== Polypeptide N-acetylgalactosaminyltransferase 5 (gly-5) in Caenorhabditis elegans ==

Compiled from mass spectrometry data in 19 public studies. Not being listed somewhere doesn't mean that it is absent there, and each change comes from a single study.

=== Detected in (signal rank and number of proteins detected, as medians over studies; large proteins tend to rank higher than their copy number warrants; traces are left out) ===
• L4 larva  no. 1500 of 6000 (1 study)
• intestine  no. 960 of 2100 (1 study)
• young adult  no. 1500 of 5200 (2 studies, 1300 to 1800)
• whole animal  no. 1800 of 5500 (2 studies, 1300 to 2300)
• larva  no. 1500 of 3300 (1 study)
• whole organism  no. 2000 of 4500 (5 studies, 1600 to 2500)
• whole body  no. 2500 of 5200 (6 studies, 2100 to 2800)
• dauer larva  no. 2000 of 3100 (1 study)

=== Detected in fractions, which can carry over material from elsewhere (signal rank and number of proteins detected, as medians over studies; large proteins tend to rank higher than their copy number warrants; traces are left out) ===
• L4 larva, mitochondria  no. 750 of 5900 (1 study)
• whole animal, polysomes  no. 770 of 2900 (1 study)

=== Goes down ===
• added Sip1 vs no added chaperone, in insoluble fraction of lysate from non-synchronized hsp-17 deletion Caenorhabditis elegans heated at 37 °C: 2.7x (n=4)

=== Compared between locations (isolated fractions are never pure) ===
• gonad vs intestine, single-worm tissue, in Caenorhabditis elegans: 50x lower (n=6)
• gonad vs intestine, tissue pooled from five worms, in Caenorhabditis elegans: 20x lower (n=4)
• gonad vs intestine, in Caenorhabditis elegans: 16x lower (n=3)